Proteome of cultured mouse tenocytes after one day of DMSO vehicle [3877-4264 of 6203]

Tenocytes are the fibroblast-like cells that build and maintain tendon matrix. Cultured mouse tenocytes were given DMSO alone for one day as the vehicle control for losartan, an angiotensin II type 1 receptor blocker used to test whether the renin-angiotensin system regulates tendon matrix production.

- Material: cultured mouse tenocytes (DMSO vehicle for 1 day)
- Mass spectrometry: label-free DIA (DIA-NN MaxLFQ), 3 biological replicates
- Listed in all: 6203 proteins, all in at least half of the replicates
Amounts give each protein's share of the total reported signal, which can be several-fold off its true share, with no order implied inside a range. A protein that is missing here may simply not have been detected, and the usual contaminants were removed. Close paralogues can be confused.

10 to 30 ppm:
Alanine--tRNA ligase, mitochondrial (Aars2); ATP-binding cassette sub-family B member 10, mitochondrial (Abcb10); Peroxisomal acyl-coenzyme A oxidase 3 (Acox3); Long-chain-fatty-acid--CoA ligase 1 (Acsl1); Activin receptor type-1 (Acvr1); Aminoacylase-1 (Acy1); Protein argonaute-1 (Ago1); Axin interactor, dorsalization-associated protein (Aida); Ferroptosis suppressor protein 1 (Aifm2).
Cytosolic 10-formyltetrahydrofolate dehydrogenase (Aldh1l1); Fructose-bisphosphate aldolase C (Aldoc); Alpha-1,3/1,6-mannosyltransferase ALG2 (Alg2); RNA demethylase ALKBH5 (Alkbh5); AMMECR1-like protein (Ammecr1l); Anaphase-promoting complex subunit 7 (Anapc7); Ankyrin-2 (Ank2); Serine/threonine-protein phosphatase 6 regulatory ankyrin repeat subunit C (Ankrd52); Apoptotic protease-activating factor 1 (Apaf1).
Rho GTPase-activating protein 29 (Arhgap29); Rho GTPase-activating protein 5 (Arhgap5); Armadillo repeat-containing protein 8 (Armc8); Armadillo repeat-containing X-linked protein 2 (Armcx2); Armadillo repeat-containing X-linked protein 3 (Armcx3); Beta-arrestin-1 (Arrb1); Adipocyte-related X-chromosome expressed sequence 1 (Arxes1/Arxes2); Neutral ceramidase (Asah2); Histone chaperone ASF1A (Asf1a).
Autophagy-related protein 13 (Atg13); Autophagy-related protein 2 homolog B (Atg2b); Aurora kinase B (Aurkb); Bromodomain-containing protein 2 (Brd2); Bromodomain-containing protein 3 (Brd3); C2 domain-containing protein 5 (C2cd5); Carbonic anhydrase-related protein (Ca8); Calmodulin-regulated spectrin-associated protein 1 (Camsap1); Calpain-7 (Capn7).
Calcium-regulated heat stable protein 1 (Carhsp1); Caveolin-2 (Cav2); Coiled-coil domain-containing protein 12 (Ccdc12); Coiled-coil domain-containing protein 127 (Ccdc127); Coiled-coil domain-containing protein 137 (Ccdc137); Coiled-coil domain-containing protein 90B, mitochondrial (Ccdc90b); CD2 antigen cytoplasmic tail-binding protein 2 (Cd2bp2); Cyclin-dependent kinase 14 (Cdk14); Centromere-associated protein E (Cenpe).
Centrin-3 (Cetn3); Chondroitin sulfate synthase 1 (Chsy1); CDGSH iron-sulfur domain-containing protein 3, mitochondrial (Cisd3); Citron Rho-interacting kinase (Cit); Claudin domain-containing protein 1 (Cldnd1); Claspin (Clspn); Calsyntenin-1 (Clstn1); CCR4-NOT transcription complex subunit 9 (Cnot9); Consortin (Cnst).
Conserved oligomeric Golgi complex subunit 2 (Cog2); Collagen alpha-1(XVI) chain (Col16a1); Collagen alpha-1(II) chain (Col2a1); COMM domain-containing protein 1 (Commd1); Ubiquinone biosynthesis monooxygenase COQ6, mitochondrial (Coq6); Cytochrome c oxidase assembly protein COX20, mitochondrial (Cox20); Cleavage and polyadenylation specificity factor subunit 4 (Cpsf4); Casein kinase II subunit beta (Csnk2b); RNA polymerase-associated protein CTR9 homolog (Ctr9).
CUE domain-containing protein 1 (Cuedc1); Uncharacterized protein C6orf47 homolog (D17h6s53e); L-xylulose reductase (Dcxr); Short-chain dehydrogenase/reductase 3 (Dhrs3); Death-inducer obliterator 1 (Dido1); DmX-like protein 1 (Dmxl1); Dynein axonemal assembly factor 9 (Dnaaf9); DnaJ homolog subfamily B member 14 (Dnajb14); Dedicator of cytokinesis protein 9 (Dock9).
Diphthine methyltransferase (Dph7); Dihydropyrimidinase-related protein 4 (Dpysl4); Ethylmalonyl-CoA decarboxylase (Echdc1); Ephrin-B2 (Efnb2); Eukaryotic translation initiation factor 4E transporter (Eif4enif1); Very long chain fatty acid elongase 1 (Elovl1); Epidermal growth factor receptor kinase substrate 8-like protein 2 (Eps8l2); Receptor tyrosine-protein kinase erbB-2 (Erbb2); Endoplasmic reticulum-Golgi intermediate compartment protein 2 (Ergic2).
Enhancer of rudimentary homolog (Erh); Exostosin-1 (Ext1); Protein FAM117B (Fam117b); Protein FAM76A (Fam76a); Fibulin-5 (Fbln5); F-box only protein 30 (Fbxo30); F-box only protein 38 (Fbxo38); F-box/WD repeat-containing protein 11 (Fbxw11); rRNA-processing protein FCF1 homolog (Fcf1).
Leucine-rich repeat transmembrane protein FLRT2 (Flrt2); Formin-binding protein 4 (Fnbp4); FERM domain-containing protein 4A (Frmd4a); Fibroblast growth factor receptor substrate 2 (Frs2); Far upstream element-binding protein 1 (Fubp1); Transcriptional activator GLI3 (Gli3); GMP reductase 1 (Gmpr); Guanine nucleotide-binding protein G(o) subunit alpha (Gnao1); Dihydroxyacetone phosphate acyltransferase (Gnpat).
Golgi membrane protein 1 (Golm1); Golgi phosphoprotein 3-like (Golph3l); Vesicle transport protein GOT1B (Golt1b); Glycerol-3-phosphate acyltransferase 4 (Gpat4); G patch domain-containing protein 11 (Gpatch11); Eukaryotic peptide chain release factor GTP-binding subunit ERF3B (Gspt2); Glutathione S-transferase A2 (Gsta2/Gsta1); Glutathione S-transferase Mu 2 (Gstm2); General transcription factor IIH subunit 2 (Gtf2h2).
General transcription factor 3C polypeptide 1 (Gtf3c1); General transcription factor 3C polypeptide 2 (Gtf3c2); Histone acetyltransferase type B catalytic subunit (Hat1); Histone deacetylase 7 (Hdac7); HEAT repeat-containing protein 5B (Heatr5b); E3 ubiquitin-protein ligase HECTD3 (Hectd3); High mobility group protein 20A (Hmg20a); Hippocalcin-like protein 1 (Hpcal1); Histone PARylation factor 1 (Hpf1).
Huntingtin (Htt); Hyccin (Hycc1); Intraflagellar transport protein 52 homolog (Ift52); Immunoglobulin superfamily member 10 (Igsf10); U3 small nucleolar ribonucleoprotein protein IMP3 (Imp3); Phosphatidylinositide phosphatase SAC2 (Inpp5f); Integrator complex subunit 13 (IntS13); Integrator complex subunit 2 (Ints2); Integrator complex subunit 7 (Ints7).
IQ calmodulin-binding motif-containing protein 1 (Iqcb1); Interleukin-1 receptor-associated kinase 4 (Irak4); Interferon-stimulated 20 kDa exonuclease-like 2 (Isg20l2); E3 ubiquitin-protein ligase Itchy (Itch); Protein JTB (Jtb); Transcription factor Jun (Jun); Transcription factor JunB (Junb); ER lumen protein-retaining receptor 1 (Kdelr1); Kinesin-like protein KIF15 (Kif15).
Kinesin-like protein KIF26B (Kif26b); Chromosome-associated kinesin KIF4 (Kif4); Kinesin-associated protein 3 (Kifap3); Kinesin light chain 4 (Klc4); Lysine-rich nucleolar protein 1 (Knop1); Probable leucine--tRNA ligase, mitochondrial (Lars2); RNA polymerase-associated protein LEO1 (Leo1); LIM domain-containing protein 1 (Limd1); VIP36-like protein (Lman2l).
Acyl-CoA:lysophosphatidylglycerol acyltransferase 1 (Lpgat1); Volume-regulated anion channel subunit LRRC8A (Lrrc8a); U6 snRNA-associated Sm-like protein LSm3 (Lsm3); Macoilin (Maco1); Transcription factor MafG (Mafg); m-AAA protease-interacting protein 1, mitochondrial (Maip1); Lysosomal alpha-mannosidase (Man2b1); Epididymis-specific alpha-mannosidase (Man2b2); Dual specificity mitogen-activated protein kinase kinase 6 (Map2k6).
Mitogen-activated protein kinase kinase kinase 7 (Map3k7); E3 ubiquitin-protein ligase MARCHF5 (Marchf5); Methyl-CpG-binding domain protein 2 (Mbd2); Methyl-CpG-binding domain protein 3 (Mbd3); Mediator of RNA polymerase II transcription subunit 20 (Med20); Maternal embryonic leucine zipper kinase (Melk); N(6)-adenosine-methyltransferase catalytic subunit METTL3 (Mettl3); tRNA N(3)-cytidine methyltransferase METTL6 (Mettl6); Mitofusin-1 (Mfn1).
Mitofusin-2 (Mfn2); E3 ubiquitin-protein ligase MIB1 (Mib1); Ubiquitin carboxyl-terminal hydrolase MINDY-3 (Mindy3); Misshapen-like kinase 1 (Mink1); Multiple inositol polyphosphate phosphatase 1 (Minpp1); E3 ubiquitin-protein ligase makorin-2 (Mkrn2); Large ribosomal subunit protein uL10m (Mrpl10); Large ribosomal subunit protein uL30m (Mrpl30); Large ribosomal subunit protein bL34m (Mrpl34).
Large ribosomal subunit protein mL37 (Mrpl37); Large ribosomal subunit protein mL46 (Mrpl46); Small ribosomal subunit protein uS14m (Mrps14); Mitochondrial peptide methionine sulfoxide reductase (Msra); Translation initiation factor IF-2, mitochondrial (Mtif2); Phosphatidylinositol-3-phosphate phosphatase MTMR1 (Mtmr1); NADH-ubiquinone oxidoreductase chain 1 (Mtnd1); Methionine synthase (Mtr); Myosin regulatory light chain 11 (Myl11).
Unconventional myosin-X (Myo10); N-alpha-acetyltransferase 20 (Naa20); NGFI-A-binding protein 1 (Nab1); NAD kinase 2, mitochondrial (Nadk2); NAD(P)H-hydrate epimerase (Naxe); Nibrin (Nbn); Protein NDRG1 (Ndrg1); Complex I intermediate-associated protein 30, mitochondrial (Ndufaf1); NADH dehydrogenase [ubiquinone] 1 beta subcomplex subunit 6 (Ndufb6).
Neogenin (Neo1); Transcriptional repressor NF-X1 (Nfx1); Nucleolar complex protein 3 homolog (Noc3l); Nucleolar complex protein 4 homolog (Noc4l); Glucocorticoid receptor (Nr3c1); Nuclear speckle splicing regulatory protein 1 (Nsrp1); Cytosolic 5'-nucleotidase 3A (Nt5c3a); Protein N-terminal asparagine amidohydrolase (Ntan1); N-terminal Xaa-Pro-Lys N-methyltransferase 1 (Ntmt1).
Diphosphoinositol polyphosphate phosphohydrolase 2 (Nudt4); Kinetochore protein Nuf2 (Nuf2); ADP-ribose glycohydrolase OARD1 (Oard1); Inositol polyphosphate 5-phosphatase OCRL (Ocrl); Prolyl 3-hydroxylase OGFOD1 (Ogfod1); P2X purinoceptor 7 (P2rx7); Mitochondrial import inner membrane translocase subunit TIM16 (Pam16); Protein mono-ADP-ribosyltransferase PARP12 (Parp12); Protein mono-ADP-ribosyltransferase PARP4 (Parp4).
Beta-parvin (Parvb); Protein PAT1 homolog 1 (Patl1); Protocadherin beta-14 (Pcdhb14); Protein-L-isoaspartate(D-aspartate) O-methyltransferase (Pcmt1); 3',5'-cyclic-AMP phosphodiesterase 4D (Pde4d); E3 ubiquitin-protein ligase PDZRN3 (Pdzrn3); Peroxisomal membrane protein PEX16 (Pex16); Phosphoglycerate mutase 2 (Pgam2); GPI inositol-deacylase (Pgap1).
Phosphatase and actin regulator 4 (Phactr4); PH-interacting protein (Phip); Pyridoxal phosphate phosphatase PHOSPHO2 (Phospho2); Phosphatidylinositol 4-kinase beta (Pi4kb); Phosphatidylinositol 4,5-bisphosphate 3-kinase catalytic subunit alpha isoform (Pik3ca); Phosphatidylinositol 3-kinase regulatory subunit alpha (Pik3r1); Pirin (Pir); Phosphatidylserine decarboxylase proenzyme, mitochondrial (Pisd); Urokinase plasminogen activator surface receptor (Plaur).
Phosphomannomutase 1 (Pmm1); DNA polymerase alpha catalytic subunit (Pola1); DNA-directed RNA polymerase I subunit RPA49 (Polr1e); DNA-directed RNA polymerase III subunit RPC2 (Polr3b); Phosphopantothenate--cysteine ligase (Ppcs); Peptidyl-prolyl cis-trans isomerase E (Ppie); Peptidyl-prolyl cis-trans isomerase H (Ppih); Inositol hexakisphosphate and diphosphoinositol-pentakisphosphate kinase 2 (Ppip5k2); Serine/threonine-protein phosphatase 1 regulatory subunit 10 (Ppp1r10).
cAMP-dependent protein kinase catalytic subunit alpha (Prkaca); Protein kinase C beta type (Prkcb); Serine/threonine-protein kinase D1 (Prkd1); DNA-dependent protein kinase catalytic subunit (Prkdc); PRKR-interacting protein 1 (Prkrip1); Pre-mRNA-splicing factor 38A (Prpf38a); Proline-rich protein 14 (Prr14); Peroxiredoxin-like 2A (Prxl2a); PSME3-interacting protein (Psme3ip1).
Proteasome inhibitor PI31 subunit (Psmf1); Pentatricopeptide repeat-containing protein 2, mitochondrial (Ptcd2); Phosphatidylserine synthase 2 (Ptdss2); Tyrosine-protein phosphatase non-receptor type 14 (Ptpn14); Receptor-type tyrosine-protein phosphatase gamma (Ptprg); Receptor-type tyrosine-protein phosphatase S (Ptprs); Parvalbumin alpha (Pvalb); Uncharacterized protein KIAA0930 homolog (Q3UE31); Uncharacterized protein C11orf98 homolog (Q9D937).
Sulfhydryl oxidase 2 (Qsox2); Ras-related protein Rab-22A (Rab22a); RAF proto-oncogene serine/threonine-protein kinase (Raf1); RalA-binding protein 1 (Ralbp1); Ral GTPase-activating protein subunit beta (Ralgapb); Rap guanine nucleotide exchange factor 2 (Rapgef2); Ras GTPase-activating protein 4 (Rasa4); Probable RNA-binding protein 19 (Rbm19); RCC1 and BTB domain-containing protein 1 (Rcbtb1).
RING finger and CHY zinc finger domain-containing protein 1 (Rchy1); Retinol dehydrogenase 13 (Rdh13); Retinol dehydrogenase 14 (Rdh14); MHC class II regulatory factor RFX1 (Rfx1); Mitochondrial Rho GTPase 2 (Rhot2); Rapamycin-insensitive companion of mTOR (Rictor); RAD50-interacting protein 1 (Rint1); Ribosomal oxygenase 2 (Riox2); Regulator of MON1-CCZ1 complex (Rmc1).
Regulator of microtubule dynamics protein 1 (Rmdn1); mRNA-capping enzyme (Rngtt); Ribonuclease P protein subunit p38 (Rpp38); RUN and FYVE domain-containing protein 2 (Rufy2); Store-operated calcium entry-associated regulatory factor (Saraf); SR-related and CTD-associated factor 4 (Scaf4); SCY1-like protein 2 (Scyl2); Syntenin-1 (Sdcbp); SEC14-like protein 1 (Sec14l1).
Protein transport protein Sec61 subunit gamma (Sec61g); O-phosphoseryl-tRNA(Sec) selenium transferase (Sepsecs); Serine hydrolase-like protein (Serhl); SEC14 domain and spectrin repeat-containing protein 1 (Sestd1); Histone-lysine N-methyltransferase SETD2 (Setd2); Secreted frizzled-related protein 1 (Sfrp1); SH3 domain-binding glutamic acid-rich-like protein 2 (Sh3bgrl2); SH3 domain-containing protein 19 (Sh3d19); Sialate O-acetylesterase (Siae).
Sigma non-opioid intracellular receptor 1 (Sigmar1); Solute carrier family 12 member 7 (Slc12a7); Solute carrier family 35 member B1 (Slc35b1); Sodium-coupled neutral amino acid symporter 2 (Slc38a2); Pre-mRNA-splicing factor SLU7 (Slu7); Mothers against decapentaplegic homolog 2 (Smad2); Mothers against decapentaplegic homolog 5 (Smad5); Sphingomyelin phosphodiesterase 4 (Smpd4); N-lysine methyltransferase SMYD2 (Smyd2).
Protein-lysine N-trimethyltransferase SMYD5 (Smyd5); Sorting nexin-30 (Snx30); VPS10 domain-containing receptor SorCS2 (Sorcs2); Sorbitol dehydrogenase (Sord); Son of sevenless homolog 1 (Sos1); Transcription factor Sp1 (Sp1); Mitochondrial inner membrane m-AAA protease component paraplegin (Spg7); Protein sprouty homolog 4 (Spry4); Squalene monooxygenase (Sqle).
SLIT-ROBO Rho GTPase-activating protein 1 (Srgap1); StAR-related lipid transfer protein 13 (Stard13); Serine/threonine-protein kinase 4 (Stk4); Spermatid perinuclear RNA-binding protein (Strbp); Syntaxin-binding protein 2 (Stxbp2); Sin3 histone deacetylase corepressor complex component SDS3 (Suds3); Extracellular sulfatase Sulf-1 (Sulf1); Polycomb protein Suz12 (Suz12); Pre-mRNA-splicing factor SYF2 (Syf2).
Synaptojanin-2 (Synj2); Transforming acidic coiled-coil-containing protein 3 (Tacc3); Translational activator of cytochrome c oxidase 1 (Taco1); Transmembrane anterior posterior transformation protein 1 (Tapt1); RISC-loading complex subunit TARBP2 (Tarbp2); Threonine--tRNA ligase 2, cytoplasmic (Tars3); FAST kinase domain-containing protein 4 (Tbrg4); Tissue factor pathway inhibitor (Tfpi); Transforming growth factor beta-3 proprotein (Tgfb3).
tRNA (32-2'-O)-methyltransferase regulator THADA (Thada); Thrombospondin-2 (Thbs2); Thrombospondin-3 (Thbs3); THO complex subunit 7 homolog (Thoc7); Mitochondrial import inner membrane translocase subunit Tim17-B (Timm17b); Tubulointerstitial nephritis antigen-like (Tinagl1); Transmembrane protein 120A (Tmem120a); Transmembrane protein 126A (Tmem126a); Transmembrane protein 160 (Tmem160).
Protein kish-B (Tmem167b); Transmembrane protein 41B (Tmem41b); Mechanosensitive cation channel TMEM63B (Tmem63b); Target of EGR1 protein 1 (Toe1); Target of Myb1 membrane trafficking protein (Tom1); DNA topoisomerase 3-beta-1 (Top3b); E3 ubiquitin-protein ligase TRAF7 (Traf7); Trafficking protein particle complex subunit 12 (Trappc12); Trafficking protein particle complex subunit 6B (Trappc6b).
Thyroid receptor-interacting protein 6 (Trip6); tRNA methyltransferase 10 homolog A (Trmt10a); tRNA (uracil-5-)-methyltransferase homolog A (Trmt2a); Zinc finger transcription factor Trps1 (Trps1); Tetraspanin-31 (Tspan31); Tetraspanin-4 (Tspan4); E3 ubiquitin-protein ligase TTC3 (Ttc3); Transcription termination factor 2 (Ttf2); Gamma-tubulin complex component 2 (Tubgcp2).
Ubiquitin-conjugating enzyme E2 S (Ube2s); E3 ubiquitin-protein ligase UBR3 (Ubr3); Ubiquitin carboxyl-terminal hydrolase isozyme L1 (Uchl1); Uridine-cytidine kinase 1 (Uck1); E3 ubiquitin-protein ligase UHRF1 (Uhrf1); E3 ubiquitin-protein ligase UHRF2 (Uhrf2); Netrin receptor UNC5C (Unc5c); Uracil phosphoribosyltransferase homolog (Uprt); Ubiquitin carboxyl-terminal hydrolase 40 (Usp40).
rRNA-processing protein UTP23 homolog (Utp23); Vesicle-associated membrane protein 4 (Vamp4); Vacuolar protein sorting-associated protein 28 homolog (Vps28); Vacuolar protein sorting-associated protein 51 homolog (Vps51); Vacuolar protein sorting-associated protein 72 homolog (Vps72); Vacuolar protein sorting-associated protein 8 homolog (Vps8); Wings apart-like protein homolog (Wapl); WD repeat and FYVE domain-containing protein 3 (Wdfy3); WD repeat-containing protein 13 (Wdr13).
WD repeat-containing protein 37 (Wdr37); WD repeat domain phosphoinositide-interacting protein 4 (Wdr45); WD repeat-containing protein 81 (Wdr81); WD repeat-containing protein 89 (Wdr89); Protein Wiz (Wiz); Pre-mRNA-splicing factor SYF1 (Xab2); Exportin-6 (Xpo6); DNA repair protein XRCC4 (Xrcc4); Protein YIF1B (Yif1b).
Zinc finger CCCH domain-containing protein 13 (Zc3h13); Zinc finger C3HC-type protein 1 (Zc3hc1); Zinc finger CCHC domain-containing protein 8 (Zcchc8); Zinc finger protein 292 (Zfp292); Zinc finger MIZ domain-containing protein 1 (Zmiz1); Zinc finger protein 148 (Znf148); Zinc finger protein 740 (Znf740); Zinc-regulated GTPase metalloprotein activator 1 (Zng1); Box C/D snoRNA protein 1 (Znhit6).
Protein zwilch homolog (Zwilch).